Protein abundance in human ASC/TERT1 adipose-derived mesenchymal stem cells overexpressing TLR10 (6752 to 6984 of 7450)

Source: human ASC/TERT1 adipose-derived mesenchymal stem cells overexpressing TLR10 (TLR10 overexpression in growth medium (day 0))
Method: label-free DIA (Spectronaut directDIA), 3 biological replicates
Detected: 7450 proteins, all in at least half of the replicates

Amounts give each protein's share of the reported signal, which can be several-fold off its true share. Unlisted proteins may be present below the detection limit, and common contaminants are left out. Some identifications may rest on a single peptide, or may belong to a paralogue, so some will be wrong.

PNPLA2 (Patatin-like phospholipase domain-containing protein 2)  3.2 ppm
NDUFS7 (NADH dehydrogenase [ubiquinone] iron-sulfur protein 7, mitochondrial)  3.2 ppm
DTX2 (Probable E3 ubiquitin-protein ligase DTX2)  3.2 ppm
NFRKB (Nuclear factor related to kappa-B-binding protein)  3.2 ppm
DLGAP5 (Disks large-associated protein 5)  3.2 ppm
GINS3 (DNA replication complex GINS protein PSF3)  3.1 ppm
CHD1 (Chromodomain-helicase-DNA-binding protein 1)  3.1 ppm
INSR (Insulin receptor)  3.1 ppm
DRC7 (Dynein regulatory complex subunit 7)  3.1 ppm
ZNF675 (Zinc finger protein 675)  3.1 ppm
ZFYVE27 (Protrudin)  3.1 ppm
OSMR (Oncostatin-M-specific receptor subunit beta)  3.1 ppm
PKLR (Pyruvate kinase PKLR)  3.1 ppm, detected in 2 of 3
ELOA2 (Elongin-A2)  3.1 ppm
USP3 (Ubiquitin carboxyl-terminal hydrolase 3)  3.1 ppm
TAF5L (TAF5-like RNA polymerase II p300/CBP-associated factor-associated factor 65 kDa subunit 5L)  3.1 ppm
GPRIN1 (G protein-regulated inducer of neurite outgrowth 1)  3.1 ppm
DVL3 (Segment polarity protein dishevelled homolog DVL-3)  3.1 ppm
FBXW9 (F-box/WD repeat-containing protein 9)  3.1 ppm
NPR3 (Atrial natriuretic peptide receptor 3)  3.1 ppm
PTK2B (Protein-tyrosine kinase 2-beta)  3.1 ppm, detected in 2 of 3
USP46 (Ubiquitin carboxyl-terminal hydrolase 46)  3.1 ppm
TMEM51 (Transmembrane protein 51)  3.1 ppm, detected in 2 of 3
EFNA5 (Ephrin-A5)  3.1 ppm
SMIM1 (Small integral membrane protein 1)  3.1 ppm, detected in 2 of 3
ZMAT3 (Zinc finger matrin-type protein 3)  3.1 ppm
SYNJ1 (Synaptojanin-1)  3.1 ppm
STN1 (CST complex subunit STN1)  3.1 ppm
RALGAPA1 (Ral GTPase-activating protein subunit alpha-1)  3.1 ppm
ADAMTSL4 (ADAMTS-like protein 4)  3.1 ppm
CNST (Consortin)  3.1 ppm
DNAH12 (Dynein axonemal heavy chain 12)  3.1 ppm, detected in 2 of 3
NCAM2 (Neural cell adhesion molecule 2)  3.1 ppm
SLIT3 (Slit homolog 3 protein)  3.1 ppm
ABCD4 (Lysosomal cobalamin transporter ABCD4)  3.1 ppm
CEP192 (Centrosomal protein of 192 kDa)  3.1 ppm
H2AC21 (Histone H2A type 2-B)  3.1 ppm
DDX51 (ATP-dependent RNA helicase DDX51)  3.1 ppm
CRISPLD2 (Cysteine-rich secretory protein LCCL domain-containing 2)  3.1 ppm, detected in 2 of 3
SNX14 (Sorting nexin-14)  3.1 ppm
NVL (Nuclear valosin-containing protein-like)  3.1 ppm
EPHB2 (Ephrin type-B receptor 2)  3 ppm
KIF27 (Kinesin-like protein KIF27)  3 ppm
GAN (Gigaxonin)  3 ppm
ATG16L2 (Protein Atg16l2)  3 ppm
MED11 (Mediator of RNA polymerase II transcription subunit 11)  3 ppm
SPRY4 (Protein sprouty homolog 4)  3 ppm
JOSD1 (Josephin-1)  3 ppm
HLTF (Helicase-like transcription factor)  3 ppm
ASB1 (Ankyrin repeat and SOCS box protein 1)  3 ppm, detected in 2 of 3
ELL (RNA polymerase II elongation factor ELL)  3 ppm
VPS72 (Vacuolar protein sorting-associated protein 72 homolog)  3 ppm
MAZ (Myc-associated zinc finger protein)  3 ppm
TENT4B (Terminal nucleotidyltransferase 4B)  3 ppm
ABCA1 (Phospholipid-transporting ATPase ABCA1)  3 ppm
RNF167 (E3 ubiquitin-protein ligase RNF167)  3 ppm
ANKRD52 (Serine/threonine-protein phosphatase 6 regulatory ankyrin repeat subunit C)  3 ppm
RFTN2 (Raftlin-2)  3 ppm
FAM167A (Protein FAM167A)  3 ppm
SPHK2 (Sphingosine kinase 2)  3 ppm
SEC11C (Signal peptidase complex catalytic subunit SEC11C)  3 ppm
ARHGAP42 (Rho GTPase-activating protein 42)  3 ppm
SLCO3A1 (Solute carrier organic anion transporter family member 3A1)  3 ppm
RIF1 (Telomere-associated protein RIF1)  3 ppm
PHETA1 (Sesquipedalian-1)  3 ppm
WDR89 (WD repeat-containing protein 89)  3 ppm
HMG20B (SWI/SNF-related matrix-associated actin-dependent regulator of chromatin subfamily E member 1-related)  3 ppm
HDAC4 (Histone deacetylase 4)  3 ppm
WWC2 (Protein WWC2)  3 ppm
ESCO1 (N-acetyltransferase ESCO1)  3 ppm
ABHD4 ((Lyso)-N-acylphosphatidylethanolamine lipase)  3 ppm, detected in 2 of 3
ZNF461 (Zinc finger protein 461)  3 ppm, detected in 2 of 3
PPP2R2C (Serine/threonine-protein phosphatase 2A 55 kDa regulatory subunit B gamma isoform)  2.9 ppm
DUS3L (tRNA-dihydrouridine(47) synthase [NAD(P)(+)]-like)  2.9 ppm
ADAM12 (Disintegrin and metalloproteinase domain-containing protein 12)  2.9 ppm
PNCK (Calcium/calmodulin-dependent protein kinase type 1B)  2.9 ppm, detected in 2 of 3
L3MBTL3 (Lethal(3)malignant brain tumor-like protein 3)  2.9 ppm
FOSL2 (Fos-related antigen 2)  2.9 ppm
KBTBD4 (Kelch repeat and BTB domain-containing protein 4)  2.9 ppm
PYROXD2 (Pyridine nucleotide-disulfide oxidoreductase domain-containing protein 2)  2.9 ppm
ENTPD5 (Nucleoside diphosphate phosphatase ENTPD5)  2.9 ppm
EIF2AK3 (Eukaryotic translation initiation factor 2-alpha kinase 3)  2.9 ppm
NTHL1 (Endonuclease III-like protein 1)  2.9 ppm
TBC1D8 (TBC1 domain family member 8)  2.9 ppm
EFEMP1 (EGF-containing fibulin-like extracellular matrix protein 1)  2.9 ppm
DNAAF1 (Dynein axonemal assembly factor 1)  2.9 ppm, detected in 2 of 3
NBR1 (Next to BRCA1 gene 1 protein)  2.9 ppm
GFER (FAD-linked sulfhydryl oxidase ALR)  2.9 ppm
ARMCX2 (Armadillo repeat-containing X-linked protein 2)  2.9 ppm
SLC20A1 (Sodium-dependent phosphate transporter 1)  2.9 ppm
CDYL (Chromodomain Y-like protein)  2.9 ppm
CARMIL1 (F-actin-uncapping protein LRRC16A)  2.9 ppm, detected in 2 of 3
KIF16B (Kinesin-like protein KIF16B)  2.9 ppm
HECTD4 (Probable E3 ubiquitin-protein ligase HECTD4)  2.9 ppm
AKTIP (AKT-interacting protein)  2.9 ppm
HOXA10 (Homeobox protein Hox-A10)  2.9 ppm
ENG (Endoglin)  2.9 ppm
STXBP2 (Syntaxin-binding protein 2)  2.9 ppm
BNIP3 (BCL2/adenovirus E1B 19 kDa protein-interacting protein 3)  2.9 ppm
PSEN2 (Presenilin-2)  2.9 ppm
FES (Tyrosine-protein kinase Fes/Fps)  2.9 ppm, detected in 2 of 3
SEMA5A (Semaphorin-5A)  2.9 ppm
RCHY1 (RING finger and CHY zinc finger domain-containing protein 1)  2.9 ppm
FBXW11 (F-box/WD repeat-containing protein 11)  2.9 ppm
EEIG1 (Early estrogen-induced gene 1 protein)  2.8 ppm
TM2D2 (TM2 domain-containing protein 2)  2.8 ppm, detected in 2 of 3
PDZRN3 (E3 ubiquitin-protein ligase PDZRN3)  2.8 ppm
TMPPE (Transmembrane protein with metallophosphoesterase domain)  2.8 ppm, detected in 2 of 3
PTP4A1 (Protein tyrosine phosphatase type IVA 1)  2.8 ppm
PRPF18 (Pre-mRNA-splicing factor 18)  2.8 ppm, detected in 2 of 3
DOC2B (Double C2-like domain-containing protein beta)  2.8 ppm, detected in 2 of 3
PET100 (Protein PET100 homolog, mitochondrial)  2.8 ppm
CBY1 (Protein chibby homolog 1)  2.8 ppm
TAF4 (Transcription initiation factor TFIID subunit 4)  2.8 ppm
CMC1 (COX assembly mitochondrial protein homolog)  2.8 ppm
DHX34 (Probable ATP-dependent RNA helicase DHX34)  2.8 ppm
DIAPH3 (Protein diaphanous homolog 3)  2.8 ppm, detected in 2 of 3
DENND3 (DENN domain-containing protein 3)  2.8 ppm
BACH1 (Transcription regulator protein BACH1)  2.8 ppm
JMJD1C (Probable JmjC domain-containing histone demethylation protein 2C)  2.8 ppm
SOD3 (Extracellular superoxide dismutase [Cu-Zn])  2.8 ppm
SLC8B1 (Mitochondrial sodium/calcium exchanger protein)  2.8 ppm, detected in 2 of 3
RNF216 (E3 ubiquitin-protein ligase RNF216)  2.8 ppm
TRPC4AP (Short transient receptor potential channel 4-associated protein)  2.8 ppm
ABRAXAS1 (BRCA1-A complex subunit Abraxas 1)  2.8 ppm
TMEM184B (Transmembrane protein 184B)  2.8 ppm
GET1 (Guided entry of tail-anchored proteins factor 1)  2.8 ppm, detected in 2 of 3
MANEA (Glycoprotein endo-alpha-1,2-mannosidase)  2.8 ppm, detected in 2 of 3
CAPN15 (Calpain-15)  2.8 ppm
BRPF3 (Bromodomain and PHD finger-containing protein 3)  2.8 ppm
RRN3P2/RRN3 (Putative RRN3-like protein RRN3P2)  2.8 ppm, detected in 2 of 3
MYO9A (Unconventional myosin-IXa)  2.8 ppm
IGFN1 (Immunoglobulin-like and fibronectin type III domain-containing protein 1)  2.8 ppm
JAM2 (Junctional adhesion molecule B)  2.8 ppm
SIKE1 (Suppressor of IKBKE 1)  2.8 ppm, detected in 2 of 3
LMBRD1 (Lysosomal cobalamin transport escort protein LMBD1)  2.8 ppm, detected in 2 of 3
TMBIM6 (Bax inhibitor 1)  2.8 ppm
NID1 (Nidogen-1)  2.8 ppm
DPY19L3 (Protein C-mannosyl-transferase DPY19L3)  2.8 ppm
FBXL7 (F-box/LRR-repeat protein 7)  2.8 ppm
HERC6 (Probable E3 ubiquitin-protein ligase HERC6)  2.7 ppm
ARID4A (AT-rich interactive domain-containing protein 4A)  2.7 ppm, detected in 2 of 3
ALDH5A1 (Succinate-semialdehyde dehydrogenase, mitochondrial)  2.7 ppm
ZFHX4 (Zinc finger homeobox protein 4)  2.7 ppm
TGFBR1 (TGF-beta receptor type-1)  2.7 ppm
CTNNBIP1 (Beta-catenin-interacting protein 1)  2.7 ppm
RBM4B (RNA-binding protein 4B)  2.7 ppm
FAM193B (Protein FAM193B)  2.7 ppm
MORC2 (ATPase MORC2)  2.7 ppm
OLFML2B (Olfactomedin-like protein 2B)  2.7 ppm
FST (Follistatin)  2.7 ppm
RAB6C (Ras-related protein Rab-6C)  2.7 ppm
ZNF462 (Zinc finger protein 462)  2.7 ppm, detected in 2 of 3
TRPT1 (tRNA 2'-phosphotransferase 1)  2.7 ppm
CCM2 (Cerebral cavernous malformations 2 protein)  2.7 ppm
COL4A6 (Collagen alpha-6(IV) chain)  2.7 ppm, detected in 2 of 3
IL1RAP (Interleukin-1 receptor accessory protein)  2.7 ppm
DSN1 (Kinetochore-associated protein DSN1 homolog)  2.7 ppm
CDH13 (Cadherin-13)  2.7 ppm
MT-CO1 (Cytochrome c oxidase subunit 1)  2.7 ppm, detected in 2 of 3
DIS3L (DIS3-like exonuclease 1)  2.7 ppm
KDM2A (Lysine-specific demethylase 2A)  2.7 ppm
RBM23 (Probable RNA-binding protein 23)  2.7 ppm
TRMT13 (tRNA:m(4)X modification enzyme TRM13 homolog)  2.7 ppm, detected in 2 of 3
NIM1K (Serine/threonine-protein kinase NIM1)  2.7 ppm
WBP1L (WW domain binding protein 1-like)  2.7 ppm
HAUS1 (HAUS augmin-like complex subunit 1)  2.7 ppm
ZNF22 (Zinc finger protein 22)  2.7 ppm
AP5S1 (AP-5 complex subunit sigma-1)  2.7 ppm
FOXJ3 (Forkhead box protein J3)  2.7 ppm
TMEM161A (Transmembrane protein 161A)  2.6 ppm, detected in 2 of 3
ZNF827 (Zinc finger protein 827)  2.6 ppm
FABP4 (Fatty acid-binding protein, adipocyte)  2.6 ppm, detected in 2 of 3
ZNF227 (Zinc finger protein 227)  2.6 ppm
LIN9 (Protein lin-9 homolog)  2.6 ppm
CASC3 (Protein CASC3)  2.6 ppm
RBM45 (RNA-binding protein 45)  2.6 ppm
KLHL9 (Kelch-like protein 9)  2.6 ppm
ENTR1 (Endosome-associated-trafficking regulator 1)  2.6 ppm
PIKFYVE (1-phosphatidylinositol 3-phosphate 5-kinase)  2.6 ppm
CTCF (Transcriptional repressor CTCF)  2.6 ppm
CENPK (Centromere protein K)  2.6 ppm
TMEM17 (Transmembrane protein 17)  2.6 ppm
C3orf38 (Uncharacterized protein C3orf38)  2.6 ppm
SLC66A3 (Solute carrier family 66 member 3)  2.6 ppm, detected in 2 of 3
SHROOM3 (Protein Shroom3)  2.6 ppm
HEG1 (Protein HEG homolog 1)  2.6 ppm
C2orf76 (UPF0538 protein C2orf76)  2.6 ppm, detected in 2 of 3
VLDLR (Very low-density lipoprotein receptor)  2.6 ppm
SBNO2 (Protein strawberry notch homolog 2)  2.6 ppm
KLHL11 (Kelch-like protein 11)  2.6 ppm
RET (Proto-oncogene tyrosine-protein kinase receptor Ret)  2.6 ppm
KATNBL1 (KATNB1-like protein 1)  2.5 ppm
PCTP (Phosphatidylcholine transfer protein)  2.5 ppm
TRAF3IP2 (E3 ubiquitin ligase TRAF3IP2)  2.5 ppm
GPATCH11 (G patch domain-containing protein 11)  2.5 ppm
LRRC15 (Leucine-rich repeat-containing protein 15)  2.5 ppm
MDK (Midkine)  2.5 ppm
MYO1H (Unconventional myosin-Ih)  2.5 ppm, detected in 2 of 3
MAP9 (Microtubule-associated protein 9)  2.5 ppm
SNX15 (Sorting nexin-15)  2.5 ppm, detected in 2 of 3
TBP (TATA-box-binding protein)  2.5 ppm
GDAP1 (Ganglioside-induced differentiation-associated protein 1)  2.5 ppm
DTD2 (D-aminoacyl-tRNA deacylase 2)  2.5 ppm
FGD1 (FYVE, RhoGEF and PH domain-containing protein 1)  2.5 ppm
CDKN2AIPNL (CDKN2AIP N-terminal-like protein)  2.5 ppm
SGMS1 (Phosphatidylcholine:ceramide cholinephosphotransferase 1)  2.5 ppm, detected in 2 of 3
ANKS1A (Ankyrin repeat and SAM domain-containing protein 1A)  2.5 ppm
TACC2 (Transforming acidic coiled-coil-containing protein 2)  2.5 ppm
CEP135 (Centrosomal protein of 135 kDa)  2.5 ppm, detected in 2 of 3
ZNF346 (Zinc finger protein 346)  2.5 ppm
CDK7 (Cyclin-dependent kinase 7)  2.5 ppm
CCDC102A (Coiled-coil domain-containing protein 102A)  2.5 ppm, detected in 2 of 3
FBH1 (F-box DNA helicase 1)  2.4 ppm
SAMTOR (S-adenosylmethionine sensor upstream of mTORC1)  2.4 ppm
DSCAML1 (Cell adhesion molecule DSCAML1)  2.4 ppm, detected in 2 of 3
IFT70A (Intraflagellar transport protein 70A)  2.4 ppm
LRIG3 (Leucine-rich repeats and immunoglobulin-like domains protein 3)  2.4 ppm
PRR15 (Proline-rich protein 15)  2.4 ppm
COA5 (Cytochrome c oxidase assembly factor 5)  2.4 ppm
F3 (Tissue factor)  2.4 ppm, detected in 2 of 3
DSG2 (Desmoglein-2)  2.4 ppm
ARRDC1 (Arrestin domain-containing protein 1)  2.4 ppm
PLCB1 (1-phosphatidylinositol 4,5-bisphosphate phosphodiesterase beta-1)  2.4 ppm
GSTA4 (Glutathione S-transferase A4)  2.4 ppm
GPATCH4 (G patch domain-containing protein 4)  2.4 ppm
SLC39A6 (Zinc transporter ZIP6)  2.4 ppm
PHF12 (PHD finger protein 12)  2.4 ppm
DHRS3 (Short-chain dehydrogenase/reductase 3)  2.4 ppm, detected in 2 of 3
BLTP3B (Bridge-like lipid transfer protein family member 3B)  2.4 ppm
SFN (14-3-3 protein sigma)  2.4 ppm
TENM4 (Teneurin-4)  2.4 ppm
CMTR2 (Cap-specific mRNA (nucleoside-2'-O-)-methyltransferase 2)  2.4 ppm